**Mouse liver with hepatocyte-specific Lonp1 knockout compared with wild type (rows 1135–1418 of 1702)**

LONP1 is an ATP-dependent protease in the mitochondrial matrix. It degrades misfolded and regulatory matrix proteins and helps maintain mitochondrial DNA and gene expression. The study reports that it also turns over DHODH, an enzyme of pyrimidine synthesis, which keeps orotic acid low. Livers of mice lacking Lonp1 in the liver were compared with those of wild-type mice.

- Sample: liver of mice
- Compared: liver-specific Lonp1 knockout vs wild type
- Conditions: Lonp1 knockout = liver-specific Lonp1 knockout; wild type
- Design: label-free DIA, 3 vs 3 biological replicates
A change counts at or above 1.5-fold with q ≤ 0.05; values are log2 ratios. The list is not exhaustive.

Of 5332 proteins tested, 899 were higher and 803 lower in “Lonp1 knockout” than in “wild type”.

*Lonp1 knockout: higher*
FAST kinase domain-containing protein 4 (Tbrg4) [Q91YM4]: +0.9, 3/3 agree; Serpin B6 (Serpinb6) [Q60854]: +0.9, 3/3 agree; Iron-sulfur cluster assembly 1 homolog, mitochondrial (Isca1) [Q9D924]: +0.9, 3/3 agree; Nucleophosmin (Npm1) [Q61937]: +0.9, 3/3 agree; Interferon alpha-inducible protein 27-like protein 2B (Ifi27l2b) [Q8VC49]: +0.9, 3/3 agree; Probable ATP-dependent RNA helicase DDX56 (Ddx56) [Q9D0R4]: +0.9, 3/3 agree; Fibulin-5 (Fbln5) [Q9WVH9]: +0.9, 3/3 agree; tRNA (adenine(58)-N(1))-methyltransferase catalytic subunit TRMT61A (Trmt61a) [Q80XC2]: +0.9, 3/3 agree; Ribosome-releasing factor 2, mitochondrial (Gfm2) [Q8R2Q4]: +0.9, 3/3 agree; Ribosome biogenesis protein NSA2 homolog (Nsa2) [Q9CR47]: +0.9, 3/3 agree; Protein KRI1 homolog (Kri1) [Q8VDQ9]: +0.9, 3/3 agree; Ectopic P granules protein 5 homolog (Epg5) [Q80TA9]: +0.9, 3/3 agree; Malonyl-CoA-acyl carrier protein transacylase, mitochondrial (Mcat) [Q8R3F5]: +0.9, 3/3 agree; Iron-sulfur cluster co-chaperone protein HscB (Hscb) [Q8K3A0]: +0.9, 3/3 agree; N-alpha-acetyltransferase 20 (Naa20) [P61600]: +0.9, 3/3 agree; Anoctamin-10 (Ano10) [Q8BH79]: +0.9, 3/3 agree; Integrator complex assembly factor WDR73 (Wdr73) [Q9CWR1]: +0.9, 3/3 agree; Coiled-coil domain-containing protein 86 (Ccdc86) [Q9JJ89]: +0.9, 3/3 agree; Uridine-cytidine kinase-like 1 (Uckl1) [Q91YL3]: +0.9, 3/3 agree; Band 4.1-like protein 1 (Epb41l1) [Q9Z2H5]: +0.9, 3/3 agree; DnaJ homolog subfamily C member 11 (Dnajc11) [Q5U458]: +0.9, 3/3 agree; Type 2 phosphatidylinositol 4,5-bisphosphate 4-phosphatase (Pip4p2) [Q9CZX7]: +0.9, 3/3 agree; Thioredoxin-interacting protein (Txnip) [Q8BG60]: +0.9, 3/3 agree; U3 small nucleolar RNA-associated protein 25 homolog (Utp25) [Q8BTT6]: +0.9, 3/3 agree; Cold-inducible RNA-binding protein (Cirbp) [P60824]: +0.9, 3/3 agree; Ethanolamine-phosphate phospho-lyase (Etnppl) [Q8BWU8]: +0.9, 3/3 agree; tRNA-dihydrouridine(20) synthase [NAD(P)+]-like (Dus2) [Q9D7B1]: +0.9, 3/3 agree; Mitochondrial chaperone BCS1 (Bcs1l) [Q9CZP5]: +0.9, 3/3 agree.
ATP-dependent RNA helicase DDX24 (Ddx24) [Q9ESV0]: +0.9, 3/3 agree; Complex I assembly factor TIMMDC1, mitochondrial (Timmdc1) [Q8BUY5]: +0.9, 3/3 agree; Protein NipSnap homolog 2 (Nipsnap2) [O55126]: +0.9, 3/3 agree; Ubiquinone biosynthesis protein COQ9, mitochondrial (Coq9) [Q8K1Z0]: +0.9, 3/3 agree; Serine/threonine-protein kinase 11-interacting protein (Stk11ip) [Q3TAA7]: +0.9, 3/3 agree; RNA N(6)-adenosine-methyltransferase METTL16 (Mettl16) [Q9CQG2]: +0.9, 3/3 agree; Calcium uptake protein 2, mitochondrial (Micu2) [Q8CD10]: +0.9, 3/3 agree; Aconitate hydratase, mitochondrial (Aco2) [Q99KI0]: +0.9, 3/3 agree; Large ribosomal subunit protein mL53 (Mrpl53) [Q9D1H8]: +0.9, 3/3 agree; Glycerophosphodiester phosphodiesterase 1 (Gde1) [Q9JL56]: +0.9, 3/3 agree; tRNA-splicing endonuclease subunit Sen34 (Tsen34) [Q8BMZ5]: +0.9, 3/3 agree; Mitochondrial inner membrane protein OXA1L (Oxa1l) [Q8BGA9]: +0.9, 3/3 agree; tRNA (guanine(6)-N(2))-methyltransferase THUMP3 (Thumpd3) [P97770]: +0.9, 3/3 agree; WD repeat-containing protein 3 (Wdr3) [Q8BHB4]: +0.9, 3/3 agree; Retinol dehydrogenase 14 (Rdh14) [Q9ERI6]: +0.9, 3/3 agree; Peptide chain release factor 1-like, mitochondrial (Mtrf1l) [Q8BJU9]: +0.9, 3/3 agree; Ribosomal RNA small subunit methyltransferase NEP1 (Emg1) [O35130]: +0.9, 3/3 agree; FAD-linked sulfhydryl oxidase ALR (Gfer) [P56213]: +0.9, 3/3 agree; Glia maturation factor beta (Gmfb) [Q9CQI3]: +0.9, 3/3 agree; WD repeat-containing protein 89 (Wdr89) [Q9D0R9]: +0.9, 3/3 agree; FUN14 domain-containing protein 2 (Fundc2) [Q9D6K8]: +0.9, 3/3 agree; cAMP-regulated phosphoprotein 19 (Arpp19) [P56212]: +0.9, 3/3 agree; HCLS1-associated protein X-1 (Hax1) [O35387]: +0.9, 3/3 agree; Protein lin-7 homolog C (Lin7c) [O88952]: +0.9, 3/3 agree; Mitochondrial import inner membrane translocase subunit Tim17-B (Timm17b) [Q9Z0V7]: +0.9, 3/3 agree; Non-selective voltage-gated ion channel VDAC1 (Vdac1) [Q60932]: +0.9, 3/3 agree; MICOS complex subunit Mic19 (Chchd3) [Q9CRB9]: +0.9, 3/3 agree; U3 small nucleolar RNA-associated protein 6 homolog (Utp6) [Q8VCY6]: +0.9, 3/3 agree.
Ubiquinol-cytochrome c reductase complex assembly factor 1 (Uqcc1) [Q9CWU6]: +0.9, 3/3 agree; Small ribosomal subunit protein mS35 (Mrps35) [Q8BJZ4]: +0.9, 3/3 agree; Isoleucine--tRNA ligase, mitochondrial (Iars2) [Q8BIJ6]: +0.9, 3/3 agree; Phosphopentomutase (Pgm2) [Q7TSV4]: +0.9, 3/3 agree; AP-3 complex subunit sigma-2 (Ap3s2) [Q8BSZ2]: +0.9, 3/3 agree; U3 small nucleolar RNA-associated protein 15 homolog (Utp15) [Q8C7V3]: +0.9, 3/3 agree; ATP-dependent RNA helicase DDX54 (Ddx54) [Q8K4L0]: +0.9, 3/3 agree; Interferon-related developmental regulator 2 (Ifrd2) [Q9D8U0]: +0.9, 3/3 agree; Stathmin (Stmn1) [P54227]: +0.9, 3/3 agree; Ankyrin repeat domain-containing protein SOWAHB (Sowahb) [Q8BZW2]: +0.9, 3/3 agree; Probable ATP-dependent RNA helicase DDX47 (Ddx47) [Q9CWX9]: +0.9, 3/3 agree; WD repeat-containing protein 70 (Wdr70) [Q3TWF6]: +0.9, 3/3 agree; Ribosome biogenesis protein BOP1 (Bop1) [P97452]: +0.9, 3/3 agree; Phosphatidylglycerophosphatase and protein-tyrosine phosphatase 1 (Ptpmt1) [Q66GT5]: +0.9, 3/3 agree; Small ribosomal subunit protein mS27 (Mrps27) [Q8BK72]: +0.9, 3/3 agree; Transmembrane protein 106B (Tmem106b) [Q80X71]: +0.8, 3/3 agree; PDZ domain-containing protein GIPC1 (Gipc1) [Q9Z0G0]: +0.8, 3/3 agree; Nondiscriminating glutamyl-tRNA synthetase EARS2, mitochondrial (Ears2) [Q9CXJ1]: +0.8, 3/3 agree; 2',5'-phosphodiesterase 12 (Pde12) [Q3TIU4]: +0.8, 3/3 agree; S-adenosylmethionine synthase isoform type-2 (Mat2a) [Q3THS6]: +0.8, 3/3 agree; MICOS complex subunit Mic60 (Immt) [Q8CAQ8]: +0.8, 3/3 agree; Protein spinster homolog 1 (Spns1) [Q8R0G7]: +0.8, 3/3 agree; Kynurenine--oxoglutarate transaminase 1 (Kyat1) [Q8BTY1]: +0.8, 3/3 agree; Large ribosomal subunit protein uL29m (Mrpl47) [Q8K2Y7]: +0.8, 3/3 agree; Myoferlin (Myof) [Q69ZN7]: +0.8, 3/3 agree; Deubiquitinase OTUD6B (Otud6b) [Q8K2H2]: +0.8, 3/3 agree; Spermidine synthase (Srm) [Q64674]: +0.8, 3/3 agree; Mixed lineage kinase domain-like protein (Mlkl) [Q9D2Y4]: +0.8, 3/3 agree.
CCHC-type zinc finger nucleic acid binding protein (Cnbp) [P53996]: +0.8, 3/3 agree; Collagen alpha-2(IV) chain (Col4a2) [P08122]: +0.8, 3/3 agree; ATP-dependent Clp protease proteolytic subunit, mitochondrial (Clpp) [O88696]: +0.8, 3/3 agree; Corrinoid adenosyltransferase MMAB (Mmab) [Q9D273]: +0.8, 3/3 agree; Serine/threonine-protein phosphatase 2A 55 kDa regulatory subunit B delta isoform (Ppp2r2d) [Q925E7]: +0.8, 3/3 agree; RNA-binding motif, single-stranded-interacting protein 2 (Rbms2) [Q8VC70]: +0.8, 3/3 agree; ATP-dependent RNA helicase DDX18 (Ddx18) [Q8K363]: +0.8, 3/3 agree; CAP-Gly domain-containing linker protein 2 (Clip2) [Q9Z0H8]: +0.8, 3/3 agree; NADH dehydrogenase [ubiquinone] 1 alpha subcomplex subunit 2 (Ndufa2) [Q9CQ75]: +0.8, 3/3 agree; Speckle targeted PIP5K1A-regulated poly(A) polymerase (Tut1) [Q8R3F9]: +0.8, 3/3 agree; WD repeat-containing protein 46 (Wdr46) [Q9Z0H1]: +0.8, 3/3 agree; Large ribosomal subunit protein mL50 (Mrpl50) [Q8VDT9]: +0.8, 3/3 agree; DENN domain-containing protein 10 (Dennd10) [Q9D8N2]: +0.8, 3/3 agree; Large ribosomal subunit protein mL45 (Mrpl45) [Q9D0Q7]: +0.8, 3/3 agree; Sulfide:quinone oxidoreductase, mitochondrial (Sqor) [Q9R112]: +0.8, 3/3 agree; N-acetylglucosaminyl-phosphatidylinositol de-N-acetylase (Pigl) [Q5SX19]: +0.8, 3/3 agree; Ubiquitin-like protein 7 (Ubl7) [Q91W67]: +0.8, 3/3 agree; Lysosome-associated membrane glycoprotein 1 (Lamp1) [P11438]: +0.8, 3/3 agree; Xaa-Pro aminopeptidase 3 (Xpnpep3) [B7ZMP1]: +0.8, 3/3 agree; U3 small nucleolar ribonucleoprotein protein MPP10 (Mphosph10) [Q810V0]: +0.8, 3/3 agree; Nucleolar complex protein 3 homolog (Noc3l) [Q8VI84]: +0.8, 3/3 agree; V-type proton ATPase subunit C 1 (Atp6v1c1) [Q9Z1G3]: +0.8, 3/3 agree; eIF5-mimic protein 1 (Bzw2) [Q2L4X1]: +0.8, 3/3 agree; Protein SET (Set) [Q9EQU5]: +0.8, 3/3 agree; Aspartate aminotransferase, cytoplasmic (Got1) [P05201]: +0.8, 3/3 agree; WD repeat-containing protein 74 (Wdr74) [Q8VCG3]: +0.8, 3/3 agree; Flap endonuclease 1 (Fen1) [P39749]: +0.8, 3/3 agree; Toll-interacting protein (Tollip) [Q9QZ06]: +0.8, 3/3 agree.
Isocitrate dehydrogenase [NADP], mitochondrial (Idh2) [P54071]: +0.8, 3/3 agree; Iron-sulfur cluster assembly enzyme ISCU (Iscu) [Q9D7P6]: +0.8, 3/3 agree; Phospholipid-transporting ATPase ABCA3 (Abca3) [Q8R420]: +0.8, 3/3 agree; Small ribosomal subunit protein uS15m (Mrps15) [Q9DC71]: +0.8, 3/3 agree; Glutaredoxin-related protein 5, mitochondrial (Glrx5) [Q80Y14]: +0.8, 3/3 agree; Phospholipid hydroperoxide glutathione peroxidase GPX4 (Gpx4) [O70325]: +0.8, 3/3 agree; Probable RNA/DNA demethylase ALKBH6 (Alkbh6) [Q8K2U2]: +0.8, 3/3 agree; V-type proton ATPase subunit H (Atp6v1h) [Q8BVE3]: +0.8, 3/3 agree; Presenilin-associated rhomboid-like protein, mitochondrial (Parl) [Q5XJY4]: +0.8, 3/3 agree; 2-amino-3-carboxymuconate-6-semialdehyde decarboxylase (Acmsd) [Q8R519]: +0.8, 3/3 agree; Protein-lysine N-trimethyltransferase SMYD5 (Smyd5) [Q3TYX3]: +0.8, 3/3 agree; Mitochondrial import receptor subunit TOM70 (Tomm70) [Q9CZW5]: +0.8, 3/3 agree; Protein misato homolog 1 (Msto1) [Q2YDW2]: +0.8, 3/3 agree; Protein LTV1 homolog (Ltv1) [Q6NSQ7]: +0.8, 3/3 agree; 6-phosphogluconate dehydrogenase, decarboxylating (Pgd) [Q9DCD0]: +0.8, 3/3 agree; Epiplakin (Eppk1) [Q8R0W0]: +0.8, 3/3 agree; Rho-related GTP-binding protein RhoG (Rhog) [P84096]: +0.8, 3/3 agree; Cysteine desulfurase (Nfs1) [Q9Z1J3]: +0.8, 3/3 agree; Basal cell adhesion molecule (Bcam) [Q9R069]: +0.8, 3/3 agree; Kidney mitochondrial carrier protein 1 (Slc25a30) [Q9CR58]: +0.8, 3/3 agree; Delta(3,5)-Delta(2,4)-dienoyl-CoA isomerase, mitochondrial (Ech1) [O35459]: +0.8, 3/3 agree; Polyribonucleotide nucleotidyltransferase 1, mitochondrial (Pnpt1) [Q8K1R3]: +0.8, 3/3 agree; Very long-chain specific acyl-CoA dehydrogenase, mitochondrial (Acadvl) [P50544]: +0.8, 3/3 agree; Ribosomal RNA processing protein 1 homolog A (Rrp1) [P56183]: +0.8, 3/3 agree; Mitochondrial Rho GTPase 1 (Rhot1) [Q8BG51]: +0.8, 3/3 agree; Hexokinase-2 (Hk2) [O08528]: +0.8, 3/3 agree; Guanine nucleotide exchange factor C9orf72 homolog (C9orf72) [Q6DFW0]: +0.8, 3/3 agree; Mitochondrial import inner membrane translocase subunit TIM44 (Timm44) [O35857]: +0.8, 3/3 agree.
UPF0598 protein C8orf82 homolog (Q8VE95): +0.8, 3/3 agree; Coiled-coil-helix-coiled-coil-helix domain-containing protein 5 (Chchd5) [Q9CQP3]: +0.8, 3/3 agree.

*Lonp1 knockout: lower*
Signal peptidase complex subunit 3 (Spcs3) [Q6ZWQ7]: -0.8, 3/3 agree; Thioredoxin domain-containing protein 15 (Txndc15) [Q6P6J9]: -0.8, 3/3 agree; Ladinin-1 (Lad1) [P57016]: -0.8, 3/3 agree; Carboxypeptidase Q (Cpq) [Q9WVJ3]: -0.8, 3/3 agree; Superoxide dismutase [Cu-Zn] (Sod1) [P08228]: -0.8, 3/3 agree; Endoplasmic reticulum-Golgi intermediate compartment protein 1 (Ergic1) [Q9DC16]: -0.8, 3/3 agree; Signal recognition particle subunit SRP54 (Srp54) [P14576]: -0.8, 3/3 agree; Secernin-2 (Scrn2) [Q8VCA8]: -0.8, 3/3 agree.
Guanidinoacetate N-methyltransferase (Gamt) [O35969]: -0.8, 3/3 agree; Formimidoyltransferase-cyclodeaminase (Ftcd) [Q91XD4]: -0.8, 3/3 agree; Sorting nexin-9 (Snx9) [Q91VH2]: -0.8, 3/3 agree; CGG triplet repeat-binding protein 1 (Cggbp1) [Q8BHG9]: -0.8, 3/3 agree; Protein FAM151B (Fam151b) [D3YUE4]: -0.8, 3/3 agree; IgG receptor FcRn large subunit p51 (Fcgrt) [Q61559]: -0.8, 3/3 agree; Protein transport protein Sec23B (Sec23b) [Q9D662]: -0.8, 3/3 agree; Kynurenine/alpha-aminoadipate aminotransferase, mitochondrial (Aadat) [Q9WVM8]: -0.8, 3/3 agree.
SPARC (Sparc) [P07214]: -0.8, 3/3 agree; Enoyl-CoA hydratase domain-containing protein 3, mitochondrial (Echdc3) [Q9D7J9]: -0.8, 3/3 agree; Diacylglycerol lipase-beta (Daglb) [Q91WC9]: -0.8, 3/3 agree; Fructose-1,6-bisphosphatase 1 (Fbp1) [Q9QXD6]: -0.8, 3/3 agree; Peroxiredoxin-6 (Prdx6) [O08709]: -0.8, 3/3 agree; Zinc transporter ZIP4 (Slc39a4) [Q78IQ7]: -0.8, 3/3 agree; ADP-ribose glycohydrolase MACROD1 (Macrod1) [Q922B1]: -0.8, 3/3 agree; Beta-1,4-glucuronyltransferase 1 (B4gat1) [Q8BWP8]: -0.8, 3/3 agree.
Cingulin (Cgn) [P59242]: -0.8, 3/3 agree; Arf-GAP with Rho-GAP domain, ANK repeat and PH domain-containing protein 1 (Arap1) [Q4LDD4]: -0.8, 3/3 agree; 2',3'-cyclic-nucleotide 3'-phosphodiesterase (Cnp) [P16330]: -0.8, 3/3 agree; ATP synthase F(0) complex subunit a (Mtatp6) [P00848]: -0.8, 3/3 agree; N6-Methyl-AMP deaminase (Mapda) [Q80SY6]: -0.8, 3/3 agree; Vesicular integral-membrane protein VIP36 (Lman2) [Q9DBH5]: -0.8, 3/3 agree; Disheveled-associated activator of morphogenesis 1 (Daam1) [Q8BPM0]: -0.8, 3/3 agree; Retinol dehydrogenase 10 (Rdh10) [Q8VCH7]: -0.8, 3/3 agree.
Signal recognition particle subunit SRP68 (Srp68) [Q8BMA6]: -0.8, 3/3 agree; Signal recognition particle 9 kDa protein (Srp9) [P49962]: -0.8, 3/3 agree; Mitogen-activated protein kinase kinase kinase 5 (Map3k5) [O35099]: -0.8, 3/3 agree; Glutamate--cysteine ligase regulatory subunit (Gclm) [O09172]: -0.8, 3/3 agree; O-phosphoseryl-tRNA(Sec) selenium transferase (Sepsecs) [Q6P6M7]: -0.8, 3/3 agree; Protoporphyrinogen oxidase (Ppox) [P51175]: -0.8, 3/3 agree; Phosphorylase b kinase regulatory subunit alpha, liver isoform (Phka2) [Q8BWJ3]: -0.8, 3/3 agree; Acyl-coenzyme A synthetase ACSM5, mitochondrial (Acsm5) [Q8BGA8]: -0.8, 3/3 agree.
Serine protease inhibitor A3N (Serpina3n) [Q91WP6]: -0.8, 3/3 agree; Glycerate kinase (Glyctk) [Q8QZY2]: -0.8, 3/3 agree; Surfeit locus protein 4 (Surf4) [Q64310]: -0.8, 3/3 agree; Dolichyl-diphosphooligosaccharide--protein glycosyltransferase 48 kDa subunit (Ddost) [O54734]: -0.8, 3/3 agree; Apolipoprotein A-I (Apoa1) [Q00623]: -0.8, 3/3 agree; CXXC-type zinc finger protein 1 (Cxxc1) [Q9CWW7]: -0.8, 3/3 agree; Protein canopy homolog 3 (Cnpy3) [Q9DAU1]: -0.8, 3/3 agree; E3 UFM1-protein ligase 1 (Ufl1) [Q8CCJ3]: -0.8, 3/3 agree.
Arf-GAP with dual PH domain-containing protein 2 (Adap2) [Q8R2V5]: -0.8, 3/3 agree; BSD domain-containing protein 1 (Bsdc1) [Q80Y55]: -0.8, 3/3 agree; Pyrroline-5-carboxylate reductase 3 (Pycr3) [Q9DCC4]: -0.8, 3/3 agree; Protein-glucosylgalactosylhydroxylysine glucosidase (Pgghg) [Q8BP56]: -0.8, 3/3 agree; L-xylulose reductase (Dcxr) [Q91X52]: -0.8, 3/3 agree; Microsomal triglyceride transfer protein large subunit (Mttp) [O08601]: -0.8, 3/3 agree; Protein disulfide-isomerase (P4hb) [P09103]: -0.8, 3/3 agree; Alpha-1-syntrophin (Snta1) [Q61234]: -0.8, 3/3 agree.
Bile salt export pump (Abcb11) [Q9QY30]: -0.8, 3/3 agree; Thioredoxin (Txn) [P10639]: -0.8, 3/3 agree; Aminoacyl tRNA synthase complex-interacting multifunctional protein 2 (Aimp2) [Q8R010]: -0.8, 3/3 agree; Engulfment and cell motility protein 3 (Elmo3) [Q8BYZ7]: -0.8, 3/3 agree; Transport and Golgi organization protein 1 homolog (Mia3) [Q8BI84]: -0.8, 3/3 agree; Nuclear factor 1 B-type (Nfib) [P97863]: -0.8, 3/3 agree; C-1-tetrahydrofolate synthase, cytoplasmic (Mthfd1) [Q922D8]: -0.8, 3/3 agree; Proto-oncogene c-Rel (Rel) [P15307]: -0.8, 3/3 agree.
Ubiquitin carboxyl-terminal hydrolase 10 (Usp10) [P52479]: -0.8, 3/3 agree; Dolichyl-diphosphooligosaccharide--protein glycosyltransferase subunit 2 (Rpn2) [Q9DBG6]: -0.8, 3/3 agree; ATP-binding cassette sub-family D member 3 (Abcd3) [P55096]: -0.7, 3/3 agree; Exportin-7 (Xpo7) [Q9EPK7]: -0.7, 3/3 agree; Inositol polyphosphate-5-phosphatase A (Inpp5a) [Q7TNC9]: -0.7, 3/3 agree; Dihydropyrimidine dehydrogenase [NADP(+)] (Dpyd) [Q8CHR6]: -0.7, 3/3 agree; Prolyl 4-hydroxylase subunit alpha-1 (P4ha1) [Q60715]: -0.7, 3/3 agree; Alpha-mannosidase 2 (Man2a1) [P27046]: -0.7, 3/3 agree.
Guanine nucleotide-binding protein G(s) subunit alpha isoforms short (Gnas) [P63094]: -0.7, 3/3 agree; Peroxisomal targeting signal 1 receptor (Pex5) [O09012]: -0.7, 3/3 agree; Peripheral plasma membrane protein CASK (Cask) [O70589]: -0.7, 3/3 agree; Fructose-bisphosphate aldolase C (Aldoc) [P05063]: -0.7, 3/3 agree; Transmembrane protein 214 (Tmem214) [Q8BM55]: -0.7, 3/3 agree; Adenosylhomocysteinase (Ahcy) [P50247]: -0.7, 3/3 agree; Threonine--tRNA ligase 1, cytoplasmic (Tars1) [Q9D0R2]: -0.7, 3/3 agree; N(G),N(G)-dimethylarginine dimethylaminohydrolase 1 (Ddah1) [Q9CWS0]: -0.7, 3/3 agree.
Glycine N-acyltransferase (Glyat) [Q91XE0]: -0.7, 3/3 agree; Long-chain-fatty-acid--CoA ligase 5 (Acsl5) [Q8JZR0]: -0.7, 3/3 agree; Carboxy-terminal domain RNA polymerase II polypeptide A small phosphatase 1 (Ctdsp1) [P58466]: -0.7, 3/3 agree; E3 ubiquitin-protein ligase TRIM21 (Trim21) [Q62191]: -0.7, 2/2 agree; Zinc finger ZZ-type and EF-hand domain-containing protein 1 (Zzef1) [Q5SSH7]: -0.7, 3/3 agree; Oxysterol-binding protein-related protein 1 (Osbpl1a) [Q91XL9]: -0.7, 3/3 agree; Stromal interaction molecule 2 (Stim2) [P83093]: -0.7, 3/3 agree; Autophagy-related protein 9A (Atg9a) [Q68FE2]: -0.7, 3/3 agree.
Kynurenine 3-monooxygenase (Kmo) [Q91WN4]: -0.7, 3/3 agree; Aldehyde dehydrogenase 1A1 (Aldh1a1) [P24549]: -0.7, 3/3 agree; Sortilin (Sort1) [Q6PHU5]: -0.7, 3/3 agree; Alpha-2-macroglobulin receptor-associated protein (Lrpap1) [P55302]: -0.7, 3/3 agree; Caspase-3 (Casp3) [P70677]: -0.7, 3/3 agree; cAMP-dependent protein kinase catalytic subunit alpha (Prkaca) [P05132]: -0.7, 3/3 agree; High mobility group nucleosome-binding domain-containing protein 5 (Hmgn5) [Q9JL35]: -0.7, 3/3 agree; Pyridoxal kinase (Pdxk) [Q8K183]: -0.7, 3/3 agree.
Fatty-acid amide hydrolase 1 (Faah) [O08914]: -0.7, 3/3 agree; Nesprin-2 (Syne2) [Q6ZWQ0]: -0.7, 3/3 agree; G patch domain-containing protein 2 (Gpatch2) [Q7TQC7]: -0.7, 3/3 agree; ERBB receptor feedback inhibitor 1 (Errfi1) [Q99JZ7]: -0.7, 3/3 agree; Lysosomal alpha-glucosidase (Gaa) [P70699]: -0.7, 3/3 agree; E3 ubiquitin-protein ligase ZNF598 (Znf598) [Q80YR4]: -0.7, 3/3 agree; StAR-related lipid transfer protein 13 (Stard13) [Q923Q2]: -0.7, 3/3 agree; Serine/threonine-protein kinase MRCK beta (Cdc42bpb) [Q7TT50]: -0.7, 3/3 agree.
Beta-ureidopropionase (Upb1) [Q8VC97]: -0.7, 3/3 agree; Vacuolar protein sorting-associated protein VTA1 homolog (Vta1) [Q9CR26]: -0.7, 3/3 agree; Large ribosomal subunit protein eL39 (Rpl39) [P62892]: -0.7, 3/3 agree; Deoxyribose-phosphate aldolase (Dera) [Q91YP3]: -0.7, 3/3 agree; Mitochondrial fission process protein 1 (Mtfp1) [Q9CRB8]: -0.7, 3/3 agree; Ergosterol biosynthetic protein 28 homolog (Erg28) [Q9ERY9]: -0.7, 3/3 agree; Threonine--tRNA ligase 2, cytoplasmic (Tars3) [Q8BLY2]: -0.7, 3/3 agree; Omega-amidase NIT2 (Nit2) [Q9JHW2]: -0.7, 3/3 agree.
Patatin-like phospholipase domain-containing protein 6 (Pnpla6) [Q3TRM4]: -0.7, 3/3 agree; Hepatocyte growth factor activator serine protease (Hgfac) [Q9R098]: -0.7, 3/3 agree; cGMP-inhibited 3',5'-cyclic phosphodiesterase 3B (Pde3b) [Q61409]: -0.7, 3/3 agree; Fibronectin type-III domain-containing protein 3A (Fndc3a) [Q8BX90]: -0.7, 3/3 agree; Liver carboxylesterase 1 (Ces1) [Q8VCC2]: -0.7, 3/3 agree; Protein PRRC1 (Prrc1) [Q3UPH1]: -0.7, 3/3 agree; Beta-1,4 N-acetylgalactosaminyltransferase 1 (B4galnt1) [Q09200]: -0.7, 3/3 agree; Dipeptidyl peptidase 4 (Dpp4) [P28843]: -0.7, 3/3 agree.
Cytoplasmic polyadenylation element-binding protein 2 (Cpeb2) [Q812E0]: -0.7, 3/3 agree; NAD kinase (Nadk) [P58058]: -0.7, 3/3 agree; Growth hormone-regulated TBC protein 1 (Grtp1) [Q9D3N8]: -0.7, 3/3 agree; Na(+)/H(+) exchange regulatory cofactor NHE-RF1 (Nherf1) [P70441]: -0.7, 3/3 agree; Phosphatidylinositol 4-kinase beta (Pi4kb) [Q8BKC8]: -0.7, 3/3 agree; Cyclic GMP-AMP phosphodiesterase SMPDL3A (Smpdl3a) [P70158]: -0.7, 3/3 agree; Nicotinamide riboside kinase 1 (Nmrk1) [Q91W63]: -0.7, 3/3 agree; Parkinson disease protein 7 homolog (Park7) [Q99LX0]: -0.7, 3/3 agree.
Small ribosomal subunit protein uS14 (Rps29) [P62274]: -0.7, 3/3 agree; Cytochrome P450 2A12 (Cyp2a12) [P56593]: -0.7, 3/3 agree; Supervillin (Svil) [Q8K4L3]: -0.7, 3/3 agree; Golgi-associated PDZ and coiled-coil motif-containing protein (Gopc) [Q8BH60]: -0.7, 3/3 agree; Copine-2 (Cpne2) [P59108]: -0.7, 3/3 agree; Acyl carrier protein, mitochondrial (Ndufab1) [Q9CR21]: -0.7, 3/3 agree; Septin-10 (Septin10) [Q8C650]: -0.7, 3/3 agree; Retinol dehydrogenase 16 (Rdh16) [O54909]: -0.7, 3/3 agree.
Beta-chimaerin (Chn2) [Q80XD1]: -0.7, 3/3 agree; Vigilin (Hdlbp) [Q8VDJ3]: -0.7, 3/3 agree; Alpha-tocopherol transfer protein (Ttpa) [Q8BWP5]: -0.7, 3/3 agree; CDK5 regulatory subunit-associated protein 3 (Cdk5rap3) [Q99LM2]: -0.7, 3/3 agree; RNA-binding protein with multiple splicing 2 (Rbpms2) [Q8VC52]: -0.7, 3/3 agree; Ubiquitin-fold modifier-conjugating enzyme 1 (Ufc1) [Q9CR09]: -0.7, 3/3 agree.